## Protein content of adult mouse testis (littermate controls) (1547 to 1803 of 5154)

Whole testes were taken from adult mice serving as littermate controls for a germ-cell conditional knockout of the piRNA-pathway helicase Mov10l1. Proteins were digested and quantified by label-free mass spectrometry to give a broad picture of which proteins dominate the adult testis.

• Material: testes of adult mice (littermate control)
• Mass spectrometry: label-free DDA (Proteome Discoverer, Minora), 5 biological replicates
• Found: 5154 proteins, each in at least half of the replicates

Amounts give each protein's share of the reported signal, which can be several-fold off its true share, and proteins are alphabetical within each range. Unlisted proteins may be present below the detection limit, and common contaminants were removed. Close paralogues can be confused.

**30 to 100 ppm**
Cholesterol transporter ABCA5 (Abca5); ATP-binding cassette sub-family F member 2 (Abcf2); Short/branched chain specific acyl-CoA dehydrogenase, mitochondrial (Acadsb); Peroxisomal acyl-coenzyme A oxidase 1 (Acox1); Acetyl-coenzyme A synthetase 2-like, mitochondrial (Acss1); Acetyl-coenzyme A synthetase, cytoplasmic (Acss2); Alpha-actinin-1 (Actn1); Disintegrin and metalloproteinase domain-containing protein 1b (Adam1b); A disintegrin and metallopeptidase domain 3 (Adam3); Alpha-adducin (Add1); ATPase family gene 2 protein homolog A (Afg2a); Alkyldihydroxyacetonephosphate synthase, peroxisomal (Agps); GTP:AMP phosphotransferase AK3, mitochondrial (Ak3); Adenylate kinase 7 (Ak7); Adenylate kinase 8 (Ak8); Aldo-keto reductase family 1 member C13 (Akr1c13); Aldehyde dehydrogenase family 3 member A2 (Aldh3a2); Delta-1-pyrroline-5-carboxylate dehydrogenase, mitochondrial (Aldh4a1); Putative acidic leucine-rich nuclear phosphoprotein 32 family member C (Anp32c); Annexin A7 (Anxa7); Amine oxidase [copper-containing] 3 (Aoc3); AP-1 complex subunit mu-2 (Ap1m2); AP-3 complex subunit mu-1 (Ap3m1); Acylamino-acid-releasing enzyme (Apeh).
DNA repair nuclease/redox regulator APEX1 (Apex1); DCC-interacting protein 13-alpha (Appl1); ADP-ribosylation factor-like protein 6 (Arl6); Armadillo repeat-containing protein 1 (Armc1); Armadillo repeat-containing protein 3 (Armc3); Actin-related protein 2/3 complex subunit 4 (Arpc4); Outer mitochondrial transmembrane helix translocase (Atad1); Sodium/potassium-transporting ATPase subunit beta-3 (Atp1b3); D-beta-hydroxybutyrate dehydrogenase, mitochondrial (Bdh1); Bisphosphoglycerate mutase (Bpgm); Bromodomain-containing protein 3 (Brd3); B box and SPRY domain-containing protein (Bspry); Cell adhesion molecule 1 (Cadm1); Calcium-binding and coiled-coil domain-containing protein 1 (Calcoco1); Calcium-regulated heat stable protein 1 (Carhsp1); Coiled-coil domain-containing protein 13 (Ccdc13); Cyclin-dependent kinase 16 (Cdk16); CDK5 regulatory subunit-associated protein 3 (Cdk5rap3); Choline dehydrogenase, mitochondrial (Chdh); Charged multivesicular body protein 2a (Chmp2a); Creatine kinase B-type (Ckb); Bifunctional coenzyme A synthase (Coasy); Conserved oligomeric Golgi complex subunit 3 (Cog3); Conserved oligomeric Golgi complex subunit 5 (Cog5).
Conserved oligomeric Golgi complex subunit 7 (Cog7); Cytochrome c oxidase subunit 5A, mitochondrial (Cox5a); Cleavage and polyadenylation specificity factor subunit 3 (Cpsf3); Catenin alpha-1 (Ctnna1); Catenin delta-1 (Ctnnd1); Spliceosome-associated protein CWC15 homolog (Cwc15); Acyl-CoA-binding protein (Dbi); DDB1- and CUL4-associated factor 8 (Dcaf8); DCN1-like protein 1 (Dcun1d1); Phospholipase DDHD1 (Ddhd1); Probable ATP-dependent RNA helicase DDX20 (Ddx20); Dynein axonemal assembly factor 10 (Dnaaf10); Dynein axonemal intermediate chain 2 (Dnai2); DnaJ homolog subfamily C member 10 (Dnajc10); DnaJ homolog subfamily C member 11 (Dnajc11); Dedicator of cytokinesis protein 7 (Dock7); Developmentally-regulated GTP-binding protein 1 (Drg1); Dystonin (Dst); Cytoplasmic dynein 2 light intermediate chain 1 (Dync2li1); Dynein light chain 2, cytoplasmic (Dynll2); Dynein light chain Tctex-type protein 2 (Dynlt2); EF-hand calcium-binding domain-containing protein 6 (Efcab6); Eukaryotic translation initiation factor 1A (Eif1a); Eukaryotic translation initiation factor 2A (Eif2a).
Eukaryotic translation initiation factor 3 subunit J-B (Eif3j2); Eukaryotic translation initiation factor 3 subunit M (Eif3m); Ectonucleoside triphosphate diphosphohydrolase 2 (Entpd2); Endoplasmic reticulum-Golgi intermediate compartment protein 3 (Ergic3); Coagulation factor XIII A chain (F13a1); Prothrombin (F2); Acyl-CoA 6-desaturase (Fads2); Protein FAM114A2 (Fam114a2); Farnesyl pyrophosphate synthase (Fdps); Ferrochelatase, mitochondrial (Fech); Fermitin family homolog 2 (Fermt2); Four and a half LIM domains protein 5 (Fhl5); Pre-mRNA 3'-end-processing factor FIP1 (Fip1l1); Peptidyl-prolyl cis-trans isomerase FKBP2 (Fkbp2); Peptidyl-prolyl cis-trans isomerase FKBP5 (Fkbp5); Ferritin light chain 1 (Ftl1); Ras GTPase-activating protein-binding protein 1 (G3bp1); Ras GTPase-activating protein-binding protein 2 (G3bp2); Lysophospholipase D GDPD1 (Gdpd1); ATPase GET3 (Get3); Growth hormone-inducible transmembrane protein (Ghitm); Cytokine-like nuclear factor N-PAC (Glyr1); Guanine nucleotide-binding protein subunit alpha-13 (Gna13); Guanine nucleotide-binding protein subunit alpha-14 (Gna14).
Golgin subfamily A member 2 (Golga2); General transcription factor IIE subunit 2 (Gtf2e2); Histone H1.5 (H1-5); HBS1-like protein (Hbs1l); Histone deacetylase 2 (Hdac2); Probable E3 ubiquitin-protein ligase HERC4 (Herc4); Estradiol 17-beta-dehydrogenase 11 (Hsd17b11); (3R)-3-hydroxyacyl-CoA dehydrogenase (Hsd17b8); Hydroxysteroid dehydrogenase-like protein 2 (Hsdl2); 17S U2 SnRNP complex component HTATSF1 (Htatsf1); Intraflagellar transport protein 88 homolog (Ift88); Insulin-like growth factor 2 mRNA-binding protein 1 (Igf2bp1); Immunoglobulin heavy constant gamma 2B (Ighg2b); Inhibitor of carbonic anhydrase (Inhca); Importin-9 (Ipo9); IST1 homolog (Ist1); Integrin beta-1 (Itgb1); Kinesin-like protein KIF3C (Kif3c); Kinesin-associated protein 3 (Kifap3); Importin subunit alpha-7 (Kpna6); Kynurenine--oxoglutarate transaminase 3 (Kyat3); Delta(14)-sterol reductase LBR (Lbr); Mitochondrial proton/calcium exchanger protein (Letm1); Leucine-rich repeat-containing protein 23 (Lrrc23).
U6 snRNA-associated Sm-like protein LSm4 (Lsm4); Protein mago nashi homolog 2 (Magohb); Alpha-mannosidase 2C1 (Man2c1); Malonyl-CoA-acyl carrier protein transacylase, mitochondrial (Mcat); Methylcrotonoyl-CoA carboxylase subunit alpha, mitochondrial (Mccc1); DNA replication licensing factor MCM3 (Mcm3); DNA replication licensing factor MCM5 (Mcm5); DNA replication licensing factor MCM7 (Mcm7); Myeloid leukemia factor 1 (Mlf1); DNA mismatch repair protein Msh6 (Msh6); Metallothionein-2 (Mt2); S-methyl-5'-thioadenosine phosphorylase (Mtap); Protein LYRIC (Mtdh); Monofunctional C1-tetrahydrofolate synthase, mitochondrial (Mthfd1l); Exosome RNA helicase MTR4 (Mtrex); Metaxin-2 (Mtx2); MYG1 exonuclease (Myg1); Unconventional myosin-Ic (Myo1c); ATP-dependent (S)-NAD(P)H-hydrate dehydratase (Naxd); Nuclear cap-binding protein subunit 2 (Ncbp2); BOS complex subunit NCLN (Ncln); NADH dehydrogenase [ubiquinone] 1 alpha subcomplex subunit 12 (Ndufa12); NADH dehydrogenase [ubiquinone] 1 alpha subcomplex subunit 13 (Ndufa13); NADH dehydrogenase [ubiquinone] 1 alpha subcomplex subunit 2 (Ndufa2).
NADH dehydrogenase [ubiquinone] 1 alpha subcomplex subunit 8 (Ndufa8); Ribosome quality control complex subunit NEMF (Nemf); Protein Niban 1 (Niban1); NM_011622_3-Tom1_cds; NM_011899_1-Srp54a_cds; Tudor-interacting repair regulator protein (Nudt16l1); ADP-ribose pyrophosphatase, mitochondrial (Nudt9); Nuclear pore complex protein Nup155 (Nup155); Outer dynein arm-docking complex subunit 4 (Odad4); Protein OSCP1 (Oscp1); Succinyl-CoA:3-ketoacid coenzyme A transferase 1, mitochondrial (Oxct1); Poly(A) polymerase alpha (Papola); Propionyl-CoA carboxylase beta chain, mitochondrial (Pccb); Ethanolamine-phosphate cytidylyltransferase (Pcyt2); 28 kDa heat- and acid-stable phosphoprotein (Pdap1); [Pyruvate dehydrogenase (acetyl-transferring)] kinase isozyme 3, mitochondrial (Pdk3); PHD finger-like domain-containing protein 5A (Phf5a); Phospholipase B1, membrane-associated (Plb1); Pleiotropic regulator 1 (Plrg1); Mitochondrial-processing peptidase subunit beta (Pmpcb); Pinin (Pnn); DNA polymerase delta subunit 3 (Pold3); DNA-directed RNA polymerase II subunit RPB1 (Polr2a); DNA-directed RNA polymerase II subunit RPB2 (Polr2b).
Serine/threonine-protein phosphatase 2A 55 kDa regulatory subunit B alpha isoform (Ppp2r2a); Serine/threonine-protein phosphatase 6 catalytic subunit (Ppp6c); Histone-lysine N-methyltransferase PRDM16 (Prdm16); Protein arginine N-methyltransferase 8 (Prmt8); Prion-like protein doppel (Prnd); Serine protease 46 (Prss46); Probable threonine protease PRSS50 (Prss50); Prosaposin (Psap); Proteasome activator complex subunit 3 (Psme3); Proteasome assembly chaperone 1 (Psmg1); Proteasome assembly chaperone 2 (Psmg2); Prostaglandin reductase-3 (Ptgr3); Protein tyrosine phosphatase domain-containing protein 1 (Ptpdc1); Tyrosine-protein phosphatase non-receptor type 1 (Ptpn1); Tyrosine-protein phosphatase non-receptor type 23 (Ptpn23); Transcriptional activator protein Pur-alpha (Pura); Pyrroline-5-carboxylate reductase 2 (Pycr2); Rab3 GTPase-activating protein non-catalytic subunit (Rab3gap2); Ras-related protein Rab-4B (Rab4b); Ras-related protein Rab-8B (Rab8b); RNA-binding protein Raly (Raly); Ran-binding protein 9 (Ranbp9); Ras-related protein Rap-1b (Rap1b); Splicing factor 45 (Rbm17).
RNA-binding protein 27 (Rbm27); Regulator of microtubule dynamics protein 3 (Rmdn3); Ropporin-1 (Ropn1); RNA polymerase II-associated protein 3 (Rpap3); Small ribosomal subunit protein eS24 (Rps24); Ribosomal protein S6 kinase alpha-2 (Rps6ka2); Ras-related protein R-Ras2 (Rras2); Ribonucleoside-diphosphate reductase large subunit (Rrm1); Radial spoke head protein 3 homolog A (Rsph3a); Phosphatidylinositol-3-phosphatase SAC1 (Sacm1l); Scaffold attachment factor B2 (Safb2); U4/U6.U5 tri-snRNP-associated protein 1 (Sart1); Stabilizer of axonemal microtubules 4 (Saxo4); Protein scribble homolog (Scrib); Secernin-2 (Scrn2); Translocation protein SEC62 (Sec62); Alpha-1-antitrypsin 1-5 (Serpina1e); Probable helicase senataxin (Setx); Endophilin-A3 (Sh3gl3); U5 small nuclear ribonucleoprotein 40 kDa protein (Snrnp40); Small nuclear ribonucleoprotein Sm D1 (Snrpd1); Small nuclear ribonucleoprotein E (Snrpe); SNW domain-containing protein 1 (Snw1); Sperm surface protein Sp17 (Spa17).
Sperm-associated antigen 17 (Spag17); C-Jun-amino-terminal kinase-interacting protein 4 (Spag9); Mitochondria-eating protein (Spata18); Spermatogenesis-associated protein 6 (Spata6); Signal peptidase complex subunit 3 (Spcs3); Sperm microtubule inner protein 6 (SPMIP6); Signal recognition particle subunit SRP68 (Srp68); SRSF protein kinase 2 (Srpk2); Signal transducing adapter molecule 2 (Stam2); Surfeit locus protein 4 (Surf4); Synaptonemal complex protein 1 (Sycp1); RISC-loading complex subunit TARBP2 (Tarbp2); Tax1-binding protein 1 homolog (Tax1bp1); TBC1 domain family member 21 (Tbc1d21); Tubulin-specific chaperone C (Tbcc); Transcription elongation factor A protein 1 (Tcea1); THUMP domain-containing protein 1 (Thumpd1); Transmembrane 9 superfamily member 3 (Tm9sf3); Transmembrane emp24 domain-containing protein 2 (Tmed2); Transmembrane protein 33 (Tmem33); Thioredoxin-related transmembrane protein 1 (Tmx1); Mitochondrial import receptor subunit TOM40 homolog (Tomm40); Trafficking protein particle complex subunit 5 (Trappc5); Tumor susceptibility gene 101 protein (Tsg101).
Testis-specific gene A8 protein (Tsga8); Tubulin alpha-4A chain (Tuba4a); Tubulin beta-1 chain (Tubb1); Tubby-related protein 2 (Tulp2); Dolichyl-diphosphooligosaccharide--protein glycosyltransferase subunit TUSC3 (Tusc3); Thioredoxin reductase 1, cytoplasmic (Txnrd1); Ubiquitin-associated domain-containing protein 2 (Ubac2); Ubiquitin-protein ligase E3C (Ube3c); Ubiquilin-2 (Ubqln2); E3 ubiquitin-protein ligase UBR5 (Ubr5); Cytochrome b-c1 complex subunit 9 (Uqcr10); Ubiquitin carboxyl-terminal hydrolase 24 (Usp24); Deubiquitinating protein VCPIP1 (Vcpip1); Methylosome protein WDR77 (Wdr77); Zinc finger RNA-binding protein (Zfr); Zinc finger protein 638 (Znf638); Centromere/kinetochore protein zw10 homolog (Zw10).